At3g17940 (Aldose 1-epimerase), Arabidopsis thaliana

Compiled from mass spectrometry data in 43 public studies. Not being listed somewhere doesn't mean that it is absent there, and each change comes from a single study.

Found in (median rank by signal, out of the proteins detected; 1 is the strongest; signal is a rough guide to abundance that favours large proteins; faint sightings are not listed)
- mature pollen: rank 440 of 3700 (1 study)
- cell suspension culture: rank 830 of 4800 (1 study)
- root: rank 1100 of 5700 (6 studies, 530 to 3000)
- leaf epidermis: rank 1000 of 3700 (1 study)
- seed: rank 680 of 1400 (3 studies, 460 to 920)
- leaf epidermis (Arabidopsis thaliana with Fusarium graminearum): rank 1100 of 3600 (1 study)
- dry seed: rank 1100 of 2800 (1 study)
- leaf: rank 1200 of 3100 (6 studies, 850 to 1700)
- seedling: rank 1500 of 4700 (13 studies, middle half 1200 to 1900)
- cultured cells: rank 1700 of 5100 (2 studies, 550 to 2800)
- whole plant: rank 1600 of 4600 (4 studies, 960 to 3600)
- shoot: rank 2000 of 4800 (4 studies, 1900 to 2100)
- rosette: rank 2000 of 3800 (3 studies, 1600 to 2300)

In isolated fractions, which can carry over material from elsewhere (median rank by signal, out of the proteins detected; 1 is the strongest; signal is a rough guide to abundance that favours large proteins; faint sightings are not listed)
- cell suspension culture, soluble fraction: rank 340 of 6000 (1 study)
- hypocotyl, cytosol: rank 390 of 2900 (1 study)
- seed, monosomes: rank 910 of 6300 (1 study)
- seed, polysomes: rank 1500 of 5300 (1 study)

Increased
- seeds of Arabidopsis thaliana accession Cvi-0 vs seeds of Arabidopsis thaliana accession Col-0; Cvi-0 vs Col-0, imbibed seeds, monosomal fraction: 2.1x (n=3)
- seedlings of Arabidopsis thaliana Col-0; 150 mM NaCl for 2 days vs untreated, in Col-0: 2.8x (n=3)

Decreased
- whole seedlings of Arabidopsis thaliana Col-0 grown 3 days in the dark; 24 h white light vs 0 h (etiolated): 1.6x (n=3)
- whole seedlings of Arabidopsis thaliana Col-0 grown 3 days in the dark; 48 h white light vs 0 h (etiolated): 1.7x (n=3)
- whole seedlings of Arabidopsis thaliana Col-0 grown 3 days in the dark; 72 h white light vs 0 h (etiolated): 2.8x (n=3)
- whole seedlings of Arabidopsis thaliana Col-0 grown 3 days in the dark; 96 h white light vs 0 h (etiolated): 3.7x (n=3)